**Protein content of human MCF7 breast cancer cells carrying a control shRNA [1-391 of 5879]**

MCF7 is a widely used estrogen receptor-positive, luminal-type human breast cancer cell line. These cells were transduced with a lentiviral non-targeting control shRNA, selected with puromycin, and whole-cell lysates were digested and analysed by label-free data-independent acquisition mass spectrometry. They serve as the reference for STARD7 knockdown experiments.

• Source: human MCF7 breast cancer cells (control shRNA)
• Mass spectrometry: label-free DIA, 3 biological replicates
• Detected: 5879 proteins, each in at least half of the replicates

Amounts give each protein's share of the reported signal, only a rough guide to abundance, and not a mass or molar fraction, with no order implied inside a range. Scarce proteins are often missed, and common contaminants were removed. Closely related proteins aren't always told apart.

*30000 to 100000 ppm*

| gene | name |
| --- | --- |
| ACTB | Actin, cytoplasmic 1 |
| H3-7 | Histone H3-7 |
| H4C1 | Histone H4 |
| KRT18 | Keratin, type I cytoskeletal 18 |
| KRT19 | Keratin, type I cytoskeletal 19 |

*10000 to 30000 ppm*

| gene | name |
| --- | --- |
| EEF1A2 | Elongation factor 1-alpha 2 |
| HSPB1 | Heat shock protein beta-1 |
| HSPE1 | 10 kDa heat shock protein, mitochondrial |
| KRT8 | Keratin, type II cytoskeletal 8 |

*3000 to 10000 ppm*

| gene | protein name |
| --- | --- |
| GAPDH | Glyceraldehyde-3-phosphate dehydrogenase |
| H1-3 | Histone H1.3 |
| H2AX | Histone H2AX |
| H2BC5 | Histone H2B type 1-D |
| H3-3A | Histone H3.3 |
| HNRNPU | Heterogeneous nuclear ribonucleoprotein U |
| HSP90B1 | Endoplasmin |
| HSPD1 | 60 kDa heat shock protein, mitochondrial |
| LGALS3 | Galectin-3 |
| MDH2 | Malate dehydrogenase, mitochondrial |
| NCL | Nucleolin |
| NME1 | Nucleoside diphosphate kinase A |
| P4HB | Protein disulfide-isomerase |
| PFN1 | Profilin-1 |
| RPL4 | Large ribosomal subunit protein uL4 |
| SLC25A5 | ADP/ATP translocase 2 |
| SNRPB | Small nuclear ribonucleoprotein-associated proteins B and B' |
| SRSF3 | Serine/arginine-rich splicing factor 3 |
| TUBB4B | Tubulin beta-4B chain |
| YWHAZ | 14-3-3 protein zeta/delta |

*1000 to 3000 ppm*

| gene | protein |
| --- | --- |
| ACTN4 | Alpha-actinin-4 |
| AGR2 | Anterior gradient protein 2 homolog |
| AHNAK | Neuroblast differentiation-associated protein AHNAK |
| ALDOA | Fructose-bisphosphate aldolase A |
| ANXA2 | Annexin A2 |
| ATP1A1 | Sodium/potassium-transporting ATPase subunit alpha-1 |
| ATP5F1A | ATP synthase F(1) complex subunit alpha, mitochondrial |
| ATP5F1B | ATP synthase F(1) complex subunit beta, mitochondrial |
| ATP5F1C | ATP synthase F(1) complex subunit gamma, mitochondrial |
| ATP5F1E | ATP synthase F(1) complex subunit epsilon, mitochondrial |
| ATP5ME | ATP synthase F(0) complex subunit e, mitochondrial |
| ATP5PO | ATP synthase peripheral stalk subunit OSCP, mitochondrial |
| BANF1 | Barrier-to-autointegration factor |
| CALU | Calumenin |
| CANX | Calnexin |
| CFL1 | Cofilin-1 |
| CTSD | Cathepsin D |
| DDX39B | Spliceosome RNA helicase DDX39B |
| DDX5 | Probable ATP-dependent RNA helicase DDX5 |
| DDX54 | ATP-dependent RNA helicase DDX54 |
| DHX9 | ATP-dependent RNA helicase A |
| EEF1D | Elongation factor 1-delta |
| EEF1G | Elongation factor 1-gamma |
| EEF2 | Elongation factor 2 |
| ENO1 | Alpha-enolase |
| EPPK1 | Epiplakin |
| ERP29 | Endoplasmic reticulum resident protein 29 |
| ETFA | Electron transfer flavoprotein subunit alpha, mitochondrial |
| ETFB | Electron transfer flavoprotein subunit beta |
| FASN | Fatty acid synthase |
| FLNA | Filamin-A |
| H1-5 | Histone H1.5 |
| H2AC21 | Histone H2A type 2-B |
| H2AC7 | Histone H2A type 1-D |
| H2BC26 | Histone H2B type 3-B |
| HK1 | Hexokinase-1 |
| HNRNPA1 | Heterogeneous nuclear ribonucleoprotein A1 |
| HNRNPA2B1 | Heterogeneous nuclear ribonucleoproteins A2/B1 |
| HNRNPC | Heterogeneous nuclear ribonucleoproteins C1/C2 |
| HNRNPD | Heterogeneous nuclear ribonucleoprotein D0 |
| HNRNPM | Heterogeneous nuclear ribonucleoprotein M |
| HSP90AA1 | Heat shock protein HSP 90-alpha |
| HSP90AB1 | Heat shock protein HSP 90-beta |
| HSPA1A/HSPA1B | Heat shock 70 kDa protein 1A |
| HSPA5 | Endoplasmic reticulum chaperone BiP |
| HSPA8 | Heat shock cognate 71 kDa protein |
| HSPA9 | Stress-70 protein, mitochondrial |
| LMNA | Prelamin-A/C |
| MACROH2A1 | Core histone macro-H2A.1 |
| MIF | Macrophage migration inhibitory factor |
| NONO | Non-POU domain-containing octamer-binding protein |
| NPM1 | Nucleophosmin |
| PA2G4 | Proliferation-associated protein 2G4 |
| PABPC1 | Polyadenylate-binding protein 1 |
| PCBP1 | Poly(rC)-binding protein 1 |
| PCNA | Proliferating cell nuclear antigen |
| PDIA3 | Protein disulfide-isomerase A3 |
| PDIA6 | Protein disulfide-isomerase A6 |
| PHB1 | Prohibitin 1 |
| PKM | Pyruvate kinase PKM |
| PLEC | Plectin |
| PPIA | Peptidyl-prolyl cis-trans isomerase A |
| PPIB | Peptidyl-prolyl cis-trans isomerase B |
| PRDX1 | Peroxiredoxin-1 |
| PRKCSH | Glucosidase 2 subunit beta |
| PTBP1 | Polypyrimidine tract-binding protein 1 |
| RPL10 | Large ribosomal subunit protein uL16 |
| RPL10A | Large ribosomal subunit protein uL1 |
| RPL12 | Large ribosomal subunit protein uL11 |
| RPL13A | Large ribosomal subunit protein uL13 |
| RPL17 | Large ribosomal subunit protein uL22 |
| RPL18 | Large ribosomal subunit protein eL18 |
| RPL21 | Large ribosomal subunit protein eL21 |
| RPL23 | Large ribosomal subunit protein uL14 |
| RPL24 | Large ribosomal subunit protein eL24 |
| RPL26 | Large ribosomal subunit protein uL24 |
| RPL27 | Large ribosomal subunit protein eL27 |
| RPL28 | Large ribosomal subunit protein eL28 |
| RPL3 | Large ribosomal subunit protein uL3 |
| RPL30 | Large ribosomal subunit protein eL30 |
| RPL32 | Large ribosomal subunit protein eL32 |
| RPL34 | Large ribosomal subunit protein eL34 |
| RPL35A | Large ribosomal subunit protein eL33 |
| RPL36 | Large ribosomal subunit protein eL36 |
| RPL6 | Large ribosomal subunit protein eL6 |
| RPL7 | Large ribosomal subunit protein uL30 |
| RPL9 | Large ribosomal subunit protein uL6 |
| RPLP2 | Large ribosomal subunit protein P2 |
| RPS11 | Small ribosomal subunit protein uS17 |
| RPS12 | Small ribosomal subunit protein eS12 |
| RPS13 | Small ribosomal subunit protein uS15 |
| RPS16 | Small ribosomal subunit protein uS9 |
| RPS18 | Small ribosomal subunit protein uS13 |
| RPS19 | Small ribosomal subunit protein eS19 |
| RPS2 | Small ribosomal subunit protein uS5 |
| RPS20 | Small ribosomal subunit protein uS10 |
| RPS21 | Small ribosomal subunit protein eS21 |
| RPS23 | Small ribosomal subunit protein uS12 |
| RPS25 | Small ribosomal subunit protein eS25 |
| RPS27A | Ubiquitin-ribosomal protein eS31 fusion protein |
| RPS28 | Small ribosomal subunit protein eS28 |
| RPS29 | Small ribosomal subunit protein uS14 |
| RPS3A | Small ribosomal subunit protein eS1 |
| RPS4X | Small ribosomal subunit protein eS4, X isoform |
| RPS8 | Small ribosomal subunit protein eS8 |
| RPSA | Small ribosomal subunit protein uS2 |
| SAP18 | Histone deacetylase complex subunit SAP18 |
| SFPQ | Splicing factor, proline- and glutamine-rich |
| SHMT2 | Serine hydroxymethyltransferase, mitochondrial |
| SNRPG | Small nuclear ribonucleoprotein G |
| SRSF2 | Serine/arginine-rich splicing factor 2 |
| SRSF6 | Serine/arginine-rich splicing factor 6 |
| SYNCRIP | Heterogeneous nuclear ribonucleoprotein Q |
| TAGLN2 | Transgelin-2 |
| TKT | Transketolase |
| TOP1 | DNA topoisomerase 1 |
| TUBB3 | Tubulin beta-3 chain |
| TUFM | Elongation factor Tu, mitochondrial |
| UGDH | UDP-glucose 6-dehydrogenase |
| VCP | Transitional endoplasmic reticulum ATPase |
| VDAC2 | Non-selective voltage-gated ion channel VDAC2 |

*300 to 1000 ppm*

| gene | description |
| --- | --- |
| ACAA2 | 3-ketoacyl-CoA thiolase, mitochondrial |
| ACO2 | Aconitate hydratase, mitochondrial |
| ACTC1 | Actin, alpha cardiac muscle 1 |
| ACTN1 | Alpha-actinin-1 |
| AIFM1 | Apoptosis-inducing factor 1, mitochondrial |
| AK2 | Adenylate kinase 2, mitochondrial |
| ALDH18A1 | Delta-1-pyrroline-5-carboxylate synthase |
| ALYREF | THO complex subunit 4 |
| ARPC5L | Actin-related protein 2/3 complex subunit 5-like protein |
| ATP2A2 | Sarcoplasmic/endoplasmic reticulum calcium ATPase 2 |
| ATP5F1D | ATP synthase F(1) complex subunit delta, mitochondrial |
| ATP5MG | ATP synthase F(0) complex subunit g, mitochondrial |
| ATP5PD | ATP synthase peripheral stalk subunit d, mitochondrial |
| BCAP31 | B-cell receptor-associated protein 31 |
| BRIX1 | Ribosome biogenesis protein BRX1 homolog |
| C19orf53 | Leydig cell tumor 10 kDa protein homolog |
| CALM1/CALM2/CALM3 | Calmodulin-1 |
| CALR | Calreticulin |
| CAPZA1 | F-actin-capping protein subunit alpha-1 |
| CBX3 | Chromobox protein homolog 3 |
| CCT2 | T-complex protein 1 subunit beta |
| CCT4 | T-complex protein 1 subunit delta |
| CCT5 | T-complex protein 1 subunit epsilon |
| CCT6A | T-complex protein 1 subunit zeta |
| CCT7 | T-complex protein 1 subunit eta |
| CCT8 | T-complex protein 1 subunit theta |
| CDC5L | Cell division cycle 5-like protein |
| CELF1 | CUGBP Elav-like family member 1 |
| CHCHD3 | MICOS complex subunit MIC19 |
| CHMP2A | Charged multivesicular body protein 2a |
| CKAP4 | Cytoskeleton-associated protein 4 |
| CLIC1 | Chloride intracellular channel protein 1 |
| CLTA | Clathrin light chain A |
| CLTB | Clathrin light chain B |
| CLTC | Clathrin heavy chain 1 |
| COX4I1 | Cytochrome c oxidase subunit 4 isoform 1, mitochondrial |
| COX5A | Cytochrome c oxidase subunit 5A, mitochondrial |
| COX6B1 | Cytochrome c oxidase subunit 6B1 |
| COX6C | Cytochrome c oxidase subunit 6C |
| CS | Citrate synthase, mitochondrial |
| CSE1L | Exportin-2 |
| CTNNA1 | Catenin alpha-1 |
| CYC1 | Cytochrome c1, heme protein, mitochondrial |
| CYCS | Cytochrome c |
| DDX21 | Nucleolar RNA helicase 2 |
| DDX3X | ATP-dependent RNA helicase DDX3X |
| DECR1 | 2,4-dienoyl-CoA reductase [(3E)-enoyl-CoA-producing], mitochondrial |
| DEK | Protein DEK |
| DLD | Dihydrolipoyl dehydrogenase, mitochondrial |
| DLST | Dihydrolipoyllysine-residue succinyltransferase component of 2-oxoglutarate dehydrogenase complex, mitochondrial |
| DTYMK | Thymidylate kinase |
| ECHS1 | Enoyl-CoA hydratase, mitochondrial |
| ECI1 | Enoyl-CoA delta isomerase 1, mitochondrial |
| EEF1A1/EEF1A1P5 | Elongation factor 1-alpha 1 |
| EEF1B2 | Elongation factor 1-beta |
| EIF2S3 | Eukaryotic translation initiation factor 2 subunit 3 |
| EIF4A1 | Eukaryotic initiation factor 4A-I |
| EIF4B | Eukaryotic translation initiation factor 4B |
| EIF4H | Eukaryotic translation initiation factor 4H |
| EIF5A | Eukaryotic translation initiation factor 5A-1 |
| ELAVL1 | ELAV-like protein 1 |
| ERO1A | ERO1-like protein alpha |
| ESYT1 | Extended synaptotagmin-1 |
| EZR | Ezrin |
| FAU | Ubiquitin-like FUBI-ribosomal protein eS30 fusion protein |
| FH | Fumarate hydratase, mitochondrial |
| FKBP2 | Peptidyl-prolyl cis-trans isomerase FKBP2 |
| FKBP3 | Peptidyl-prolyl cis-trans isomerase FKBP3 |
| FKBP4 | Peptidyl-prolyl cis-trans isomerase FKBP4 |
| FLNB | Filamin-B |
| FUBP1 | Far upstream element-binding protein 1 |
| FUBP3 | Far upstream element-binding protein 3 |
| FUS | RNA-binding protein FUS |
| G3BP1 | Ras GTPase-activating protein-binding protein 1 |
| G6PD | Glucose-6-phosphate 1-dehydrogenase |
| GANAB | Neutral alpha-glucosidase AB |
| GLUD1 | Glutamate dehydrogenase 1, mitochondrial |
| GOT2 | Aspartate aminotransferase, mitochondrial |
| GPI | Glucose-6-phosphate isomerase |
| GTF2I | General transcription factor II-I |
| H1-0 | Histone H1.0 |
| H2AZ1/H2AZ2 | Histone H2A.Z |
| HADHA | Trifunctional enzyme subunit alpha, mitochondrial |
| HADHB | Trifunctional enzyme subunit beta, mitochondrial |
| HDLBP | Vigilin |
| HINT1 | Adenosine 5'-monophosphoramidase HINT1 |
| HMGB1 | High mobility group protein B1 |
| HNRNPA0 | Heterogeneous nuclear ribonucleoprotein A0 |
| HNRNPA3 | Heterogeneous nuclear ribonucleoprotein A3 |
| HNRNPAB | Heterogeneous nuclear ribonucleoprotein A/B |
| HNRNPF | Heterogeneous nuclear ribonucleoprotein F |
| HNRNPH1 | Heterogeneous nuclear ribonucleoprotein H |
| HNRNPH2 | Heterogeneous nuclear ribonucleoprotein H2 |
| HNRNPK | Heterogeneous nuclear ribonucleoprotein K |
| HNRNPL | Heterogeneous nuclear ribonucleoprotein L |
| HNRNPR | Heterogeneous nuclear ribonucleoprotein R |
| HNRNPUL2 | Heterogeneous nuclear ribonucleoprotein U-like protein 2 |
| HSD17B4 | Peroxisomal multifunctional enzyme type 2 |
| HSPA6 | Heat shock 70 kDa protein 6 |
| HSPH1 | Heat shock protein 105 kDa |
| HYOU1 | Hypoxia up-regulated protein 1 |
| IDH2 | Isocitrate dehydrogenase [NADP], mitochondrial |
| ILF3 | Interleukin enhancer-binding factor 3 |
| IMPDH2 | Inosine-5'-monophosphate dehydrogenase 2 |
| IQGAP1 | Ras GTPase-activating-like protein IQGAP1 |
| ITGB1 | Integrin beta-1 |
| KHDRBS1 | KH domain-containing, RNA-binding, signal transduction-associated protein 1 |
| KHSRP | Far upstream element-binding protein 2 |
| KPNA2 | Importin subunit alpha-1 |
| KPNB1 | Importin subunit beta-1 |
| LAMP1 | Lysosome-associated membrane glycoprotein 1 |
| LDHA | L-lactate dehydrogenase A chain |
| LMNB1 | Lamin-B1 |
| LRPPRC | Leucine-rich PPR motif-containing protein, mitochondrial |
| LRRC59 | Leucine-rich repeat-containing protein 59 |
| MATR3 | Matrin-3 |
| MCM3 | DNA replication licensing factor MCM3 |
| MDH1 | Malate dehydrogenase, cytoplasmic |
| MESD | LRP chaperone MESD |
| MRPL12 | Large ribosomal subunit protein bL12m |
| MTCH2 | Mitochondrial carrier homolog 2 |
| MYL12B/MYL12A | Myosin regulatory light chain 12B |
| MYL6 | Myosin light polypeptide 6 |
| NDUFA8 | NADH dehydrogenase [ubiquinone] 1 alpha subcomplex subunit 8 |
| NDUFAF2 | NADH dehydrogenase [ubiquinone] 1 alpha subcomplex assembly factor 2 |
| NDUFS5 | NADH dehydrogenase [ubiquinone] iron-sulfur protein 5 |
| NME2P1 | Putative nucleoside diphosphate kinase |
| NOP16 | Nucleolar protein 16 |
| NPTN | Neuroplastin |
| PAFAH1B1 | Platelet-activating factor acetylhydrolase IB subunit beta |
| PARK7 | Parkinson disease protein 7 |
| PCBP2 | Poly(rC)-binding protein 2 |
| PDIA4 | Protein disulfide-isomerase A4 |
| PGK1 | Phosphoglycerate kinase 1 |
| PGRMC1 | Membrane-associated progesterone receptor component 1 |
| PHB2 | Prohibitin-2 |
| PITRM1 | Presequence protease, mitochondrial |
| PODXL | Podocalyxin |
| POLD1 | DNA polymerase delta catalytic subunit |
| POR | NADPH--cytochrome P450 reductase |
| PPA1 | Inorganic pyrophosphatase |
| PPIF | Peptidyl-prolyl cis-trans isomerase F, mitochondrial |
| PRDX2 | Peroxiredoxin-2 |
| PRDX3 | Thioredoxin-dependent peroxide reductase, mitochondrial |
| PRPF4 | U4/U6 small nuclear ribonucleoprotein Prp4 |
| PSMA1 | Proteasome subunit alpha type-1 |
| PTGES3 | Prostaglandin E synthase 3 |
| RAB7A | Ras-related protein Rab-7a |
| RAC1 | Ras-related C3 botulinum toxin substrate 1 |
| RALY | RNA-binding protein Raly |
| RAN | GTP-binding nuclear protein Ran |
| RBM14 | RNA-binding protein 14 |
| RBMX | RNA-binding motif protein, X chromosome |
| RHOC | Rho-related GTP-binding protein RhoC |
| RNPS1 | RNA-binding protein with serine-rich domain 1 |
| RPL11 | Large ribosomal subunit protein uL5 |
| RPL13 | Large ribosomal subunit protein eL13 |
| RPL14 | Large ribosomal subunit protein eL14 |
| RPL15 | Large ribosomal subunit protein eL15 |
| RPL18A | Large ribosomal subunit protein eL20 |
| RPL19 | Large ribosomal subunit protein eL19 |
| RPL22 | Large ribosomal subunit protein eL22 |
| RPL23A | Large ribosomal subunit protein uL23 |
| RPL27A | Large ribosomal subunit protein uL15 |
| RPL29 | Large ribosomal subunit protein eL29 |
| RPL31 | Large ribosomal subunit protein eL31 |
| RPL35 | Large ribosomal subunit protein uL29 |
| RPL36AL | Ribosomal protein eL42-like |
| RPL37A | Large ribosomal subunit protein eL43 |
| RPL38 | Large ribosomal subunit protein eL38 |
| RPL5 | Large ribosomal subunit protein uL18 |
| RPL7A | Large ribosomal subunit protein eL8 |
| RPL8 | Large ribosomal subunit protein uL2 |
| RPLP0 | Large ribosomal subunit protein uL10 |
| RPN1 | Dolichyl-diphosphooligosaccharide--protein glycosyltransferase subunit 1 |
| RPS14 | Small ribosomal subunit protein uS11 |
| RPS15A | Small ribosomal subunit protein uS8 |
| RPS17 | Small ribosomal subunit protein eS17 |
| RPS26 | Small ribosomal subunit protein eS26 |
| RPS27 | Small ribosomal subunit protein eS27 |
| RPS3 | Small ribosomal subunit protein uS3 |
| RPS5 | Small ribosomal subunit protein uS7 |
| RPS6 | Small ribosomal subunit protein eS6 |
| RPS7 | Small ribosomal subunit protein eS7 |
| RPS9 | Small ribosomal subunit protein uS4 |
| RRBP1 | Ribosome-binding protein 1 |
| RSL1D1 | Ribosomal L1 domain-containing protein 1 |
| RTCB | RNA-splicing ligase RtcB homolog |
| RUVBL1 | RuvB-like 1 |
| S100A11 | Protein S100-A11 |
| S100A13 | Protein S100-A13 |
| SAFB | Scaffold attachment factor B1 |
| SARNP | SAP domain-containing ribonucleoprotein |
| SCP2 | Sterol carrier protein 2 |
| SEC22B | Vesicle-trafficking protein SEC22b |
| SERPINH1 | Serpin H1 |
| SFXN1 | Sideroflexin-1 |
| SLC1A5 | Neutral amino acid transporter B(0) |
| SLC25A3 | Solute carrier family 25 member 3 |
| SLIRP | SRA stem-loop-interacting RNA-binding protein, mitochondrial |
| SND1 | Staphylococcal nuclease domain-containing protein 1 |
| SNRNP70 | U1 small nuclear ribonucleoprotein 70 kDa |
| SNRPD3 | Small nuclear ribonucleoprotein Sm D3 |
| SNRPF | Small nuclear ribonucleoprotein F |
| SRRT | Serrate RNA effector molecule homolog |
| SRSF1 | Serine/arginine-rich splicing factor 1 |
| SRSF10 | Serine/arginine-rich splicing factor 10 |
| SRSF7 | Serine/arginine-rich splicing factor 7 |
| SRSF9 | Serine/arginine-rich splicing factor 9 |
| SSBP1 | Single-stranded DNA-binding protein, mitochondrial |
| SSR4 | Translocon-associated protein subunit delta |
| STAU1 | Double-stranded RNA-binding protein Staufen homolog 1 |
| STIP1 | Stress-induced-phosphoprotein 1 |
| STRBP | Spermatid perinuclear RNA-binding protein |
| SUCLG1 | Succinate--CoA ligase [ADP/GDP-forming] subunit alpha, mitochondrial |
| SUMO1 | Small ubiquitin-related modifier 1 |
| SUMO2 | Small ubiquitin-related modifier 2 |
| TFAM | Transcription factor A, mitochondrial |
| TFRC | Transferrin receptor protein 1 |
| THRAP3 | Thyroid hormone receptor-associated protein 3 |
| TMPO | Lamina-associated polypeptide 2, isoform alpha |
| TPD52L2 | Tumor protein D54 |
| TPI1 | Triosephosphate isomerase |
| TPM1 | Tropomyosin alpha-1 chain |
| TPM3 | Tropomyosin alpha-3 chain |
| TRAP1 | Heat shock protein 75 kDa, mitochondrial |
| TRIM28 | Transcription intermediary factor 1-beta |
| TUBA1C | Tubulin alpha-1C chain |
| TUBB | Tubulin beta chain |
| U2AF1 | Splicing factor U2AF 35 kDa subunit |
| UBE2V2 | Ubiquitin-conjugating enzyme E2 variant 2 |
| UBTF | Nucleolar transcription factor 1 |
| UQCRB | Cytochrome b-c1 complex subunit 7 |
| UQCRC1 | Cytochrome b-c1 complex subunit 1, mitochondrial |
| UQCRFS1 | Cytochrome b-c1 complex subunit Rieske, mitochondrial |
| VAPB | Vesicle-associated membrane protein-associated protein B/C |
| VASP | Vasodilator-stimulated phosphoprotein |
| VDAC1 | Non-selective voltage-gated ion channel VDAC1 |
| WDR1 | WD repeat-containing protein 1 |
| XRN2 | 5'-3' exoribonuclease 2 |
| YBX1 | Y-box-binding protein 1 |

Histones, cytoplasmic actin and the simple-epithelial keratins 8, 18 and 19 lead the list, as expected for a luminal epithelial carcinoma line. Anterior gradient protein 2 (AGR2), which is characteristic of estrogen receptor-positive breast cancer, also ranks among the most abundant proteins.